# Protein content of non-depleted human blood plasma after SARS-CoV-2 infection, with and without long-COVID cardiovascular symptoms

Blood plasma was collected from adults after SARS-CoV-2 infection. Some had fully recovered and others had cardiovascular symptoms such as chest pain and palpitations persisting for more than a year, a form of post-acute sequelae of COVID-19 (long COVID). Whole plasma without removal of the most abundant proteins was digested and measured by data-independent label-free mass spectrometry. Both groups are pooled here to show what plasma typically contains.

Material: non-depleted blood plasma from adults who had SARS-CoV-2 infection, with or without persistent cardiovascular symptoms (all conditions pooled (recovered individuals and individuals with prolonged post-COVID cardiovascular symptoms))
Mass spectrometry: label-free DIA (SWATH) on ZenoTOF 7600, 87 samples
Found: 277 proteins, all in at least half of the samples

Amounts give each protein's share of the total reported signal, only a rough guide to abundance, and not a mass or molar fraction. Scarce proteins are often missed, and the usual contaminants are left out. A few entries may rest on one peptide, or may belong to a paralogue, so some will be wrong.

Rank	Gene	Protein	Amount (%)
1	ALB	Albumin	43
2	IGHG2	Immunoglobulin heavy constant gamma 2	6.7
3	TF	Serotransferrin	5.7
4	APOA1	Apolipoprotein A-I	5.2
5	C3	Complement C3	3.1
6	IGHG3	Immunoglobulin heavy constant gamma 3	3
7	HP	Haptoglobin	2.7
8	A2M	Alpha-2-macroglobulin	2.5
9	FGB	Fibrinogen beta chain	2.3
10	P0DOX5	Immunoglobulin gamma-1 heavy chain	2
11	IGHA1	Immunoglobulin heavy constant alpha 1	1.7
12	FGA	Fibrinogen alpha chain	1.5
13	SERPINA1	Alpha-1-antitrypsin	1.5
14	FGG	Fibrinogen gamma chain	1.4
15	IGKC	Immunoglobulin kappa constant	1.4
16	HPX	Hemopexin	1.3
17	IGHM	Immunoglobulin heavy constant mu	1
18	APOB	Apolipoprotein B-100	0.96
19	C4A	Complement C4-A	0.69
20	CP	Ceruloplasmin	0.52
21	CFH	Complement factor H	0.5
22	P0DOX8	Immunoglobulin lambda-1 light chain	0.36
23	GC	Vitamin D-binding protein	0.32
24	A1BG	Alpha-1B-glycoprotein	0.32
25	SERPINA3	Alpha-1-antichymotrypsin	0.31
26	KNG1	Kininogen-1	0.31
27	HBD	Hemoglobin subunit delta	0.3
28	VTN	Vitronectin	0.3
29	ITIH4	Inter-alpha-trypsin inhibitor heavy chain H4	0.29
30	APOA4	Apolipoprotein A-IV	0.29
31	ITIH2	Inter-alpha-trypsin inhibitor heavy chain H2	0.27
32	PLG	Plasminogen	0.26
33	ORM1	Alpha-1-acid glycoprotein 1	0.25
34	HBB	Hemoglobin subunit beta	0.25
35	IGLC7	Immunoglobulin lambda constant 7	0.25
36	F2	Prothrombin	0.24
37	C4BPA	C4b-binding protein alpha chain	0.24
38	SERPINC1	Antithrombin-III	0.24
39	FN1	Fibronectin	0.22
40	AHSG	Alpha-2-HS-glycoprotein	0.21
41	APOA2	Apolipoprotein A-II	0.21
42	ITIH1	Inter-alpha-trypsin inhibitor heavy chain H1	0.18
43	CFB	Complement factor B	0.17
44	HRG	Histidine-rich glycoprotein	0.16
45	IGHV3-21	Immunoglobulin heavy variable 3-21	0.16
46	APOH	Beta-2-glycoprotein 1	0.14
47	SERPING1	Plasma protease C1 inhibitor	0.13
48	C5	Complement C5	0.13
49	AMBP	Protein AMBP	0.13
50	APOC3	Apolipoprotein C-III	0.13
51	IGKV3-20	Immunoglobulin kappa variable 3-20	0.12
52	CLU	Clusterin	0.11
53	SERPIND1	Heparin cofactor 2	0.11
54	AZGP1	Zinc-alpha-2-glycoprotein	0.11
55	IGKV3D-11	Immunoglobulin kappa variable 3D-11	0.11
56	APOE	Apolipoprotein E	0.1
57	IGKV3-7	Probable non-functional immunoglobulin kappa variable 3-7	0.1
58	IGLC2	Immunoglobulin lambda constant 2	0.1
59	IGHG4	Immunoglobulin heavy constant gamma 4	0.1
60	P0DOX2	Immunoglobulin alpha-2 heavy chain	0.1
61	ORM2	Alpha-1-acid glycoprotein 2	0.099
62	AFM	Afamin	0.097
63	APOD	Apolipoprotein D	0.085
64	GSN	Gelsolin	0.085
65	IGHV3-74	Immunoglobulin heavy variable 3-74	0.08
66	IGHV1-18	Immunoglobulin heavy variable 1-18	0.079
67	C9	Complement component C9	0.074
68	IGKV3D-20	Immunoglobulin kappa variable 3D-20	0.074
69	RBP4	Retinol-binding protein 4	0.069
70	AGT	Angiotensinogen	0.066
71	PON1	Serum paraoxonase/arylesterase 1	0.066
72	IGKV2D-30	Immunoglobulin kappa variable 2D-30	0.063
73	APCS	Serum amyloid P-component	0.061
74	IGKV4-1	Immunoglobulin kappa variable 4-1	0.06
75	BARD1	BRCA1-associated RING domain protein 1	0.057
76	CFI	Complement factor I	0.057
77	KLKB1	Plasma kallikrein	0.055
78	CD5L	CD5 antigen-like	0.051
79	APOC1	Apolipoprotein C-I	0.05
80	C1QC	Complement C1q subcomponent subunit C	0.047
81	C1R	Complement C1r subcomponent	0.045
82	C6	Complement component C6	0.042
83	SERPINF2	Alpha-2-antiplasmin	0.041
84	HBA1	Hemoglobin subunit alpha	0.04
85	JCHAIN	Immunoglobulin J chain	0.04
86	IGHV5-51	Immunoglobulin heavy variable 5-51	0.04
87	P0DOX7	Immunoglobulin kappa light chain	0.04
88	SAA4	Serum amyloid A-4 protein	0.037
89	TTR	Transthyretin	0.037
90	C1S	Complement C1s subcomponent	0.036
91	IGHV6-1	Immunoglobulin heavy variable 6-1	0.035
92	SERPINA6	Corticosteroid-binding globulin	0.034
93	C1QB	Complement C1q subcomponent subunit B	0.034
94	C7	Complement component C7	0.033
95	F12	Coagulation factor XII	0.032
96	IGFALS	Insulin-like growth factor-binding protein complex acid labile subunit	0.032
97	C8B	Complement component C8 beta chain	0.032
98	PGLYRP2	N-acetylmuramoyl-L-alanine amidase	0.031
99	IGLV1-47	Immunoglobulin lambda variable 1-47	0.03
100	CPN2	Carboxypeptidase N subunit 2	0.029
101	C2	Complement C2	0.028
102	IGHV3-7	Immunoglobulin heavy variable 3-7	0.028
103	SERPINF1	Pigment epithelium-derived factor	0.028
104	LUM	Lumican	0.028
105	ACTA1	Actin, alpha skeletal muscle	0.026
106	C4B	Complement C4-B	0.024
107	LRG1	Leucine-rich alpha-2-glycoprotein	0.024
108	PROS1	Vitamin K-dependent protein S	0.024
109	SERPINA4	Kallistatin	0.024
110	HPR	Haptoglobin-related protein	0.024
111	IGHV1-69D	Immunoglobulin heavy variable 1-69D	0.023
112	P0DOX6	Immunoglobulin mu heavy chain	0.023
113	IGLV3-9	Immunoglobulin lambda variable 3-9	0.021
114	IGHV3-64D	Immunoglobulin heavy variable 3-64D	0.02
115	IGHV4-34	Immunoglobulin heavy variable 4-34	0.02
116	APOM	Apolipoprotein M	0.02
117	IGHV3-49	Immunoglobulin heavy variable 3-49	0.02
118	IGHV3-23	Immunoglobulin heavy variable 3-23	0.018
119	IGHV3-72	Immunoglobulin heavy variable 3-72	0.018
120	C8G	Complement component C8 gamma chain	0.017
121	IGLV7-46	Immunoglobulin lambda variable 7-46	0.016
122	IGKV3D-15	Immunoglobulin kappa variable 3D-15	0.016
123	GPLD1	Phosphatidylinositol-glycan-specific phospholipase D	0.016
124	APOL1	Apolipoprotein L1	0.015
125	ATRN	Attractin	0.015
126	F13B	Coagulation factor XIII B chain	0.014
127	APOC2	Apolipoprotein C-II	0.014
128	IGHV4-4	Immunoglobulin heavy variable 4-4	0.014
129	ITIH3	Inter-alpha-trypsin inhibitor heavy chain H3	0.014
130	SERPINA7	Thyroxine-binding globulin	0.013
131	LPA	Apolipoprotein(a)	0.013
132	C8A	Complement component C8 alpha chain	0.013
133	GPX3	Glutathione peroxidase 3	0.013
134	PON3	Serum paraoxonase/lactonase 3	0.012
135	IGLV8-61	Immunoglobulin lambda variable 8-61	0.012
136	C4BPB	C4b-binding protein beta chain	0.012
137	ACTB	Actin, cytoplasmic 1	0.012
138	F10	Coagulation factor X	0.011
139	PZP	Pregnancy zone protein	0.011
140	IGHV3-35	Probable non-functional immunoglobulin heavy variable 3-35	0.011
141	IGKV1-5	Immunoglobulin kappa variable 1-5	0.011
142	THBS1	Thrombospondin-1	0.011
143	HABP2	Factor VII-activating protease	0.01
144	C1QA	Complement C1q subcomponent subunit A	0.01
145	F9	Coagulation factor IX	0.0096
146	IGLV3-19	Immunoglobulin lambda variable 3-19	0.0094
147	ECM1	Extracellular matrix protein 1	0.0094
148	F13A1	Coagulation factor XIII A chain	0.0094
149	ITPR1	Inositol 1,4,5-trisphosphate-gated calcium channel ITPR1	0.0094
150	IGLV3-10	Immunoglobulin lambda variable 3-10	0.0093
151	CLEC3B	Tetranectin	0.0092
152	IGKV2D-24	Probable non-functional immunoglobulin kappa variable 2D-24	0.0088
153	IGHV2-70D	Immunoglobulin heavy variable 2-70D	0.0086
154	S100A8	Protein S100-A8	0.0086
155	IGHV3-9	Immunoglobulin heavy variable 3-9	0.0085
156	RECQL5	ATP-dependent DNA helicase Q5	0.0083
157	IGHV3-15	Immunoglobulin heavy variable 3-15	0.0082
158	FBLN1	Fibulin-1	0.0082
159	CPB2	Carboxypeptidase B2	0.0082
160	FETUB	Fetuin-B	0.008
161	ENSEMBL:ENSBTAP00000032840		0.0077
162	IGKV1-39	Immunoglobulin kappa variable 1-39	0.0075
163	CFHR1	Complement factor H-related protein 1	0.0075
164	FCN3	Ficolin-3	0.0071
165	CFHR2	Complement factor H-related protein 2	0.0071
166	TLN1	Talin-1	0.007
167	MDFIC	MyoD family inhibitor domain-containing protein	0.0069
168	IGLV1-51	Immunoglobulin lambda variable 1-51	0.0069
169	IGHV4-28	Immunoglobulin heavy variable 4-28	0.0068
170	IGKV1-17	Immunoglobulin kappa variable 1-17	0.0068
171	PPBP	Platelet basic protein	0.0067
172	LBP	Lipopolysaccharide-binding protein	0.0066
173	LCAT	Phosphatidylcholine-sterol acyltransferase	0.0065
174	S100A9	Protein S100-A9	0.0063
175	USPL1	SUMO-specific isopeptidase USPL1	0.0062
176	IGHV3-38	Probable non-functional immunoglobulin heavy variable 3-38	0.0062
177	PF4	Platelet factor 4	0.006
178	IGHV3-30	Immunoglobulin heavy variable 3-30	0.0059
179	FLNA	Filamin-A	0.0058
180	F5	Coagulation factor V	0.0056
181	CPN1	Carboxypeptidase N catalytic chain	0.0056
182	IGHV2-26	Immunoglobulin heavy variable 2-26	0.0048
183	SELENOP	Selenoprotein P	0.0048
184	P0DOX3	Immunoglobulin delta heavy chain	0.0043
185	IGLV1-40	Immunoglobulin lambda variable 1-40	0.0042
186	IGKV1D-33	Immunoglobulin kappa variable 1D-33	0.0042
187	BCHE	Cholinesterase	0.0042
188	IGHV1-2	Immunoglobulin heavy variable 1-2	0.0041
189	IGHD	Immunoglobulin heavy constant delta	0.0039
190	IGKV1-27	Immunoglobulin kappa variable 1-27	0.0037
191	CCT6A	T-complex protein 1 subunit zeta	0.0037
192	F11	Coagulation factor XI	0.0036
193	IGHV1-46	Immunoglobulin heavy variable 1-46	0.0036
194	VWF	von Willebrand factor	0.0035
195	MAN1C1	Mannosyl-oligosaccharide 1,2-alpha-mannosidase IC	0.0035
196	APOF	Apolipoprotein F	0.0032
197	CFHR4	Complement factor H-related protein 4	0.0032
198	PFN1	Profilin-1	0.0031
199	SPG11	Spatacsin	0.0031
200	IGLV9-49	Immunoglobulin lambda variable 9-49	0.003
201	CNDP1	Beta-Ala-His dipeptidase	0.003
202	SHBG	Sex hormone-binding globulin	0.003
203	MST1	Hepatocyte growth factor-like protein	0.0029
204	CA1	Carbonic anhydrase 1	0.0028
205	ENO1	Alpha-enolase	0.0028
206	BTD	Biotinidase	0.0026
207	IGHV3-43	Immunoglobulin heavy variable 3-43	0.0025
208	CFP	Properdin	0.0025
209	IGHV1-45	Immunoglobulin heavy variable 1-45	0.0025
210	IGKV1-16	Immunoglobulin kappa variable 1-16	0.0024
211	PROC	Vitamin K-dependent protein C	0.0024
212	IGLV2-18	Immunoglobulin lambda variable 2-18	0.0023
213	IGFBP3	Insulin-like growth factor-binding protein 3	0.0023
214	C1RL	Complement C1r subcomponent-like protein	0.0023
215	LGALS3BP	Galectin-3-binding protein	0.0023
216	TAGLN2	Transgelin-2	0.0023
217	ITGA2B	Integrin alpha-IIb	0.0022
218	ZNF534	Zinc finger protein 534	0.0022
219	SERPINA10	Protein Z-dependent protease inhibitor	0.0021
220	P0DOX4	Immunoglobulin epsilon heavy chain	0.0021
221	MYH9	Myosin-9	0.002
222	ARFIP1	Arfaptin-1	0.0019
223	IGHV3-13	Immunoglobulin heavy variable 3-13	0.0019
224	UGT8	2-hydroxyacylsphingosine 1-beta-galactosyltransferase	0.0018
225	IGHV1-3	Immunoglobulin heavy variable 1-3	0.0018
226	MED23	Mediator of RNA polymerase II transcription subunit 23	0.0018
227	FERMT3	Fermitin family homolog 3	0.0018
228	ACTN1	Alpha-actinin-1	0.0018
229	IGLV3-16	Immunoglobulin lambda variable 3-16	0.0017
230	HGFAC	Hepatocyte growth factor activator serine protease	0.0017
231	IGHV3-64	Immunoglobulin heavy variable 3-64	0.0015
232	LYZ	Lysozyme C	0.0015
233	PRG4	Proteoglycan 4	0.0014
234	PRDX2	Peroxiredoxin-2	0.0013
235	GP1BA	Platelet glycoprotein Ib alpha chain	0.0013
236	IGF2	Insulin-like growth factor 2	0.0013
237	IGHV1-69	Immunoglobulin heavy variable 1-69	0.0013
238	STAU1	Double-stranded RNA-binding protein Staufen homolog 1	0.0013
239	SELL	L-selectin	0.0013
240	IGKV6-21	Immunoglobulin kappa variable 6-21	0.0013
241	ACTBL2	Beta-actin-like protein 2	0.0013
242	SERPINB10	Serpin B10	0.0012
243	ADIPOQ	Adiponectin	0.0012
244	EFEMP1	EGF-containing fibulin-like extracellular matrix protein 1	0.0012
245	SAA1	Serum amyloid A-1 protein	0.0012
246	CD14	Monocyte differentiation antigen CD14	0.0012
247	MASP2	Mannan-binding lectin serine protease 2	0.0012
248	FCGBP	IgGFc-binding protein	0.0011
249	APOC4	Apolipoprotein C-IV	0.0011
250	MASP1	Mannan-binding lectin serine protease 1	0.0011
251	FCGR3A	Low affinity immunoglobulin gamma Fc region receptor III-A	0.0011
252	TUBB1	Tubulin beta-1 chain	0.001
253	RAP1B	Ras-related protein Rap-1b	0.00096
254	PPIA	Peptidyl-prolyl cis-trans isomerase A	0.00092
255	CETP	Cholesteryl ester transfer protein	0.00086
256	CRTAC1	Cartilage acidic protein 1	0.00086
257	TGFBI	Transforming growth factor-beta-induced protein ig-h3	0.00083
258	MYL6	Myosin light polypeptide 6	0.00078
259	CRP	C-reactive protein	0.00074
260	YWHAZ	14-3-3 protein zeta/delta	0.00071
261	EMILIN2	EMILIN-2	0.00071
262	CFL1	Cofilin-1	0.00067
263	DEFA1	Neutrophil defensin 1	0.00064
264	TUBB	Tubulin beta chain	0.00062
265	CFHR5	Complement factor H-related protein 5	0.00061
266	IGLV4-69	Immunoglobulin lambda variable 4-69	0.00059
267	PROZ	Vitamin K-dependent protein Z	0.00058
268	CFD	Complement factor D	0.00057
269	ENSEMBL:ENSBTAP00000031900		0.00056
270	PKM	Pyruvate kinase PKM	0.00053
271	IGKV1-8	Immunoglobulin kappa variable 1-8	0.00049
272	PCYOX1	Prenylcysteine oxidase 1	0.00045
273	MST1L	Putative macrophage stimulating 1-like protein	0.00045
274	IGKV6D-21	Immunoglobulin kappa variable 6D-21	0.00044
275	LDHB	L-lactate dehydrogenase B chain	0.0004
276	ILK	Scaffold protein ILK	0.00039
277	CD44	CD44 antigen	0.00022

Values are shares of total human protein signal in each sample, not absolute amounts. Albumin leads by a wide margin, followed by immunoglobulins, transferrin, apolipoprotein A-I, complement C3, haptoglobin, alpha-2-macroglobulin and the three fibrinogen chains, which is the expected order for undepleted plasma. Hemoglobin subunits and carbonic anhydrase 1 come from red blood cells and usually reflect some lysis during blood collection or handling.